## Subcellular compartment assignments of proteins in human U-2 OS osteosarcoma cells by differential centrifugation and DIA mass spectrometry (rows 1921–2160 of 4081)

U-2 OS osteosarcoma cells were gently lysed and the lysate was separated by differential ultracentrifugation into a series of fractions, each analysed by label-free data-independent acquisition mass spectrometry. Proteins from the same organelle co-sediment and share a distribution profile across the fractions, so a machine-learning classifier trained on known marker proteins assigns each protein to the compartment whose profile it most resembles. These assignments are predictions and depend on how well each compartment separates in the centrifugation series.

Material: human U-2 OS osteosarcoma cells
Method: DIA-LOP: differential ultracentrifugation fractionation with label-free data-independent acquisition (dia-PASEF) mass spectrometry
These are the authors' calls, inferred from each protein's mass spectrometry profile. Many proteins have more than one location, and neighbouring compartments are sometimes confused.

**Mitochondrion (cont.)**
ETFB (Electron transfer flavoprotein subunit beta); ETFDH (Electron transfer flavoprotein-ubiquinone oxidoreductase, mitochondrial); EXOG (Nuclease EXOG, mitochondrial); FAHD1 (Oxaloacetate tautomerase FAHD1, mitochondrial); FAM136A (Protein FAM136A); FAM162A (Protein FAM162A); FAM210A (Protein FAM210A); FARS2 (Phenylalanine--tRNA ligase, mitochondrial); FASTKD1 (FAST kinase domain-containing protein 1, mitochondrial); FASTKD2 (FAST kinase domain-containing protein 2, mitochondrial); FASTKD3 (FAST kinase domain-containing protein 3, mitochondrial); FASTKD5 (FAST kinase domain-containing protein 5, mitochondrial); FDX1 (Adrenodoxin, mitochondrial); FDX2 (Ferredoxin-2, mitochondrial); FDXR (NADPH:adrenodoxin oxidoreductase, mitochondrial); FECH (Ferrochelatase, mitochondrial); FOXRED1 (FAD-dependent oxidoreductase domain-containing protein 1); FXN (Frataxin, mitochondrial); GADD45GIP1 (Large ribosomal subunit protein mL64); GATB (Glutamyl-tRNA(Gln) amidotransferase subunit B, mitochondrial); GCDH (Glutaryl-CoA dehydrogenase, mitochondrial); GCSH (Glycine cleavage system H protein, mitochondrial); GFM1 (Elongation factor G, mitochondrial); GFM2 (Ribosome-releasing factor 2, mitochondrial); GHITM (Growth hormone-inducible transmembrane protein); GLRX5 (Glutaredoxin-related protein 5, mitochondrial); GLS (Glutaminase kidney isoform, mitochondrial); GLUD1 (Glutamate dehydrogenase 1, mitochondrial); GOT2 (Aspartate aminotransferase, mitochondrial).
GPAM (Glycerol-3-phosphate acyltransferase 1, mitochondrial); GPD2 (Glycerol-3-phosphate dehydrogenase, mitochondrial); GPT2 (Alanine aminotransferase 2); GRPEL1 (GrpE protein homolog 1, mitochondrial); GRPEL2 (GrpE protein homolog 2, mitochondrial); GTPBP10 (GTP-binding protein 10): UniProt's location: nucleus and nucleolus; GTPBP3 (5-taurinomethyluridine-[tRNA] synthase subunit GTPB3, mitochondrial); GTPBP6 (Putative GTP-binding protein 6); GTPBP8 (GTP-binding protein 8); GUF1 (Translation factor GUF1, mitochondrial); HADH (Hydroxyacyl-coenzyme A dehydrogenase, mitochondrial); HADHA (Trifunctional enzyme subunit alpha, mitochondrial); HADHB (Trifunctional enzyme subunit beta, mitochondrial); HARS2 (Histidine--tRNA ligase, mitochondrial); HAX1 (HCLS1-associated protein X-1); HCCS (Holocytochrome c-type synthase); HDHD5 (Haloacid dehalogenase-like hydrolase domain-containing 5); HIBADH (3-hydroxyisobutyrate dehydrogenase, mitochondrial); HIBCH (3-hydroxyisobutyryl-CoA hydrolase, mitochondrial); HINT2 (Adenosine 5'-monophosphoramidase HINT2); HK1 (Hexokinase-1); HSD17B10 (3-hydroxyacyl-CoA dehydrogenase type-2); HSD17B8 ((3R)-3-hydroxyacyl-CoA dehydrogenase); HSDL1 (Inactive hydroxysteroid dehydrogenase-like protein 1); HSPA9 (Stress-70 protein, mitochondrial); HSPD1 (60 kDa heat shock protein, mitochondrial); HSPE1 (10 kDa heat shock protein, mitochondrial); HTRA2 (Serine protease HTRA2, mitochondrial); IARS2 (Isoleucine--tRNA ligase, mitochondrial).
IBA57 (Iron-sulfur cluster assembly factor IBA57, mitochondrial); IDH2 (Isocitrate dehydrogenase [NADP], mitochondrial); IDH3A (Isocitrate dehydrogenase [NAD] subunit alpha, mitochondrial); IDH3B (Isocitrate dehydrogenase [NAD] subunit beta, mitochondrial); IDH3G (Isocitrate dehydrogenase [NAD] subunit gamma, mitochondrial); IMMT (MICOS complex subunit MIC60); ISCU (Iron-sulfur cluster assembly enzyme ISCU); ISOC2 (Isochorismatase domain-containing protein 2): UniProt's location: cytoplasm and nucleus; IVD (Isovaleryl-CoA dehydrogenase, mitochondrial); L2HGDH (L-2-hydroxyglutarate dehydrogenase, mitochondrial); LACTB (Serine beta-lactamase-like protein LACTB, mitochondrial); LARS2 (Leucine--tRNA ligase, mitochondrial); LETM1 (Mitochondrial proton/calcium exchanger protein); LETMD1 (LETM1 domain-containing protein 1); LIAS (Lipoyl synthase, mitochondrial); LONP1 (Lon protease homolog, mitochondrial); LRPPRC (Leucine-rich PPR motif-containing protein, mitochondrial); LYRM2 (LYR motif-containing protein 2); MAIP1 (m-AAA protease-interacting protein 1, mitochondrial); MARS2 (Methionine--tRNA ligase, mitochondrial); MCAT (Malonyl-CoA-acyl carrier protein transacylase, mitochondrial); MCCC1 (Methylcrotonoyl-CoA carboxylase subunit alpha, mitochondrial); MCCC2 (Methylcrotonoyl-CoA carboxylase beta chain, mitochondrial); MCU (Calcium uniporter protein, mitochondrial); MCUB (Calcium uniporter regulatory subunit MCUb, mitochondrial); MDH2 (Malate dehydrogenase, mitochondrial); ME2 (NAD-dependent malic enzyme, mitochondrial); MECR (Enoyl-[acyl-carrier-protein] reductase, mitochondrial); METTL15 (12S rRNA N(4)-cytidine methyltransferase METTL15).
METTL17 (Ribosome assembly protein METTL17, mitochondrial); MFN2 (Mitofusin-2); MGME1 (Mitochondrial genome maintenance exonuclease 1); MICU1 (Calcium uptake protein 1, mitochondrial); MICU2 (Calcium uptake protein 2, mitochondrial); MIPEP (Mitochondrial intermediate peptidase); MIX23 (Protein MIX23); MMAB (Corrinoid adenosyltransferase MMAB); MMUT (Methylmalonyl-CoA mutase, mitochondrial); MPC2 (Mitochondrial pyruvate carrier 2); MPV17L2 (Mpv17-like protein 2); MRM1 (rRNA methyltransferase 1, mitochondrial); MRM2 (rRNA methyltransferase 2, mitochondrial); MRM3 (rRNA methyltransferase 3, mitochondrial); MRPL1 (Large ribosomal subunit protein uL1m); MRPL10 (Large ribosomal subunit protein uL10m); MRPL11 (Large ribosomal subunit protein uL11m); MRPL12 (Large ribosomal subunit protein bL12m); MRPL13 (Large ribosomal subunit protein uL13m); MRPL14 (Large ribosomal subunit protein uL14m); MRPL15 (Large ribosomal subunit protein uL15m); MRPL16 (Large ribosomal subunit protein uL16m); MRPL17 (Large ribosomal subunit protein bL17m); MRPL18 (Large ribosomal subunit protein uL18m); MRPL19 (Large ribosomal subunit protein bL19m); MRPL2 (Large ribosomal subunit protein uL2m); MRPL20 (Large ribosomal subunit protein bL20m); MRPL21 (Large ribosomal subunit protein bL21m); MRPL22 (Large ribosomal subunit protein uL22m).
MRPL23 (Large ribosomal subunit protein uL23m); MRPL24 (Large ribosomal subunit protein uL24m); MRPL27 (Large ribosomal subunit protein bL27m); MRPL28 (Large ribosomal subunit protein bL28m); MRPL3 (Large ribosomal subunit protein uL3m); MRPL32 (Large ribosomal subunit protein bL32m); MRPL34 (Large ribosomal subunit protein bL34m); MRPL35 (Large ribosomal subunit protein bL35m); MRPL37 (Large ribosomal subunit protein mL37); MRPL38 (Large ribosomal subunit protein mL38); MRPL39 (Large ribosomal subunit protein mL39); MRPL4 (Large ribosomal subunit protein uL4m); MRPL40 (Large ribosomal subunit protein mL40); MRPL41 (Large ribosomal subunit protein mL41); MRPL42 (Large ribosomal subunit protein mL42); MRPL43 (Large ribosomal subunit protein mL43); MRPL44 (Large ribosomal subunit protein mL44); MRPL45 (Large ribosomal subunit protein mL45); MRPL46 (Large ribosomal subunit protein mL46); MRPL47 (Large ribosomal subunit protein uL29m); MRPL48 (Large ribosomal subunit protein mL48); MRPL49 (Large ribosomal subunit protein mL49); MRPL50 (Large ribosomal subunit protein mL50); MRPL53 (Large ribosomal subunit protein mL53); MRPL55 (Large ribosomal subunit protein mL55); MRPL58 (Large ribosomal subunit protein mL62); MRPL9 (Large ribosomal subunit protein bL9m); MRPS10 (Small ribosomal subunit protein uS10m); MRPS11 (Small ribosomal subunit protein uS11m).
MRPS12 (Small ribosomal subunit protein uS12m); MRPS14 (Small ribosomal subunit protein uS14m); MRPS15 (Small ribosomal subunit protein uS15m); MRPS16 (Small ribosomal subunit protein bS16m); MRPS17 (Small ribosomal subunit protein uS17m); MRPS18A (Large ribosomal subunit protein mL66); MRPS18B (Small ribosomal subunit protein mS40); MRPS2 (Small ribosomal subunit protein uS2m); MRPS21 (Small ribosomal subunit protein bS21m); MRPS22 (Small ribosomal subunit protein mS22); MRPS23 (Small ribosomal subunit protein mS23); MRPS25 (Small ribosomal subunit protein mS25); MRPS26 (Small ribosomal subunit protein mS26); MRPS27 (Small ribosomal subunit protein mS27); MRPS28 (Small ribosomal subunit protein bS1m); MRPS30 (Large ribosomal subunit protein mL65); MRPS31 (Small ribosomal subunit protein mS31); MRPS33 (Small ribosomal subunit protein mS33); MRPS34 (Small ribosomal subunit protein mS34); MRPS35 (Small ribosomal subunit protein mS35); MRPS5 (Small ribosomal subunit protein uS5m); MRPS6 (Small ribosomal subunit protein bS6m); MRPS7 (Small ribosomal subunit protein uS7m); MRPS9 (Small ribosomal subunit protein uS9m); MRRF (Ribosome-recycling factor, mitochondrial); MSRB2 (Methionine-R-sulfoxide reductase B2, mitochondrial); MT-ATP6 (ATP synthase F(0) complex subunit a); MT-CO2 (Cytochrome c oxidase subunit 2); MT-CO3 (Cytochrome c oxidase subunit 3).
MT-CYB (Cytochrome b); MT-ND4 (NADH-ubiquinone oxidoreductase chain 4); MT-ND5 (NADH-ubiquinone oxidoreductase chain 5); MTCH1 (Mitochondrial carrier homolog 1); MTCH2 (Mitochondrial carrier homolog 2); MTERF3 (Transcription termination factor 3, mitochondrial); MTERF4 (Transcription termination factor 4, mitochondrial); MTFMT (Methionyl-tRNA formyltransferase, mitochondrial); MTFP1 (Mitochondrial fission process protein 1); MTG1 (Mitochondrial ribosome-associated GTPase 1); MTG2 (Mitochondrial ribosome-associated GTPase 2); MTHFD1L (Monofunctional C1-tetrahydrofolate synthase, mitochondrial); MTHFD2 (Bifunctional methylenetetrahydrofolate dehydrogenase/cyclohydrolase, mitochondrial); MTIF2 (Translation initiation factor IF-2, mitochondrial); MTNAP1 (Mitochondrial nucleoid-associated protein 1); MTPAP (Poly(A) RNA polymerase, mitochondrial); MTX1 (Metaxin-1); MTX2 (Metaxin-2); MTX3 (Metaxin-3); MYO19 (Unconventional myosin-XIX); NADK2 (NAD kinase 2, mitochondrial); NARS2 (Asparaginyl-tRNA synthetase); NDUFA10 (NADH dehydrogenase [ubiquinone] 1 alpha subcomplex subunit 10, mitochondrial); NDUFA12 (NADH dehydrogenase [ubiquinone] 1 alpha subcomplex subunit 12); NDUFA13 (NADH dehydrogenase [ubiquinone] 1 alpha subcomplex subunit 13); NDUFA2 (NADH dehydrogenase [ubiquinone] 1 alpha subcomplex subunit 2); NDUFA4 (Cytochrome c oxidase subunit NDUFA4); NDUFA5 (NADH dehydrogenase [ubiquinone] 1 alpha subcomplex subunit 5); NDUFA6 (NADH dehydrogenase [ubiquinone] 1 alpha subcomplex subunit 6).
NDUFA7 (NADH dehydrogenase [ubiquinone] 1 alpha subcomplex subunit 7); NDUFA8 (NADH dehydrogenase [ubiquinone] 1 alpha subcomplex subunit 8); NDUFA9 (NADH dehydrogenase [ubiquinone] 1 alpha subcomplex subunit 9, mitochondrial); NDUFAB1 (Acyl carrier protein, mitochondrial); NDUFAF1 (Complex I intermediate-associated protein 30, mitochondrial); NDUFAF2 (NADH dehydrogenase [ubiquinone] 1 alpha subcomplex assembly factor 2); NDUFAF3 (NADH dehydrogenase [ubiquinone] 1 alpha subcomplex assembly factor 3); NDUFAF4 (NADH dehydrogenase [ubiquinone] 1 alpha subcomplex assembly factor 4); NDUFAF5 (Arginine-hydroxylase NDUFAF5, mitochondrial); NDUFAF6 (NADH dehydrogenase (ubiquinone) complex I, assembly factor 6); NDUFAF7 (Protein arginine methyltransferase NDUFAF7, mitochondrial); NDUFB10 (NADH dehydrogenase [ubiquinone] 1 beta subcomplex subunit 10); NDUFB11 (NADH dehydrogenase [ubiquinone] 1 beta subcomplex subunit 11, mitochondrial); NDUFB3 (NADH dehydrogenase [ubiquinone] 1 beta subcomplex subunit 3); NDUFB4 (NADH dehydrogenase [ubiquinone] 1 beta subcomplex subunit 4); NDUFB5 (NADH dehydrogenase [ubiquinone] 1 beta subcomplex subunit 5, mitochondrial); NDUFB6 (NADH dehydrogenase [ubiquinone] 1 beta subcomplex subunit 6); NDUFB7 (NADH dehydrogenase [ubiquinone] 1 beta subcomplex subunit 7); NDUFB8 (NADH dehydrogenase [ubiquinone] 1 beta subcomplex subunit 8, mitochondrial); NDUFB9 (NADH dehydrogenase [ubiquinone] 1 beta subcomplex subunit 9); NDUFC2 (NADH dehydrogenase [ubiquinone] 1 subunit C2); NDUFS1 (NADH-ubiquinone oxidoreductase 75 kDa subunit, mitochondrial); NDUFS2 (NADH dehydrogenase [ubiquinone] iron-sulfur protein 2, mitochondrial); NDUFS3 (NADH dehydrogenase [ubiquinone] iron-sulfur protein 3, mitochondrial); NDUFS4 (NADH dehydrogenase [ubiquinone] iron-sulfur protein 4, mitochondrial); NDUFS5 (NADH dehydrogenase [ubiquinone] iron-sulfur protein 5); NDUFS6 (NADH dehydrogenase [ubiquinone] iron-sulfur protein 6, mitochondrial); NDUFS7 (NADH dehydrogenase [ubiquinone] iron-sulfur protein 7, mitochondrial); NDUFS8 (NADH dehydrogenase [ubiquinone] iron-sulfur protein 8, mitochondrial).
NDUFV1 (NADH dehydrogenase [ubiquinone] flavoprotein 1, mitochondrial); NDUFV2 (NADH dehydrogenase [ubiquinone] flavoprotein 2, mitochondrial); NDUFV3 (NADH dehydrogenase [ubiquinone] flavoprotein 3, mitochondrial); NFS1 (Cysteine desulfurase); NFU1 (NFU1 iron-sulfur cluster scaffold homolog, mitochondrial); NGRN (Neugrin); NIPSNAP1 (Protein NipSnap homolog 1); NIPSNAP2 (Protein NipSnap homolog 2).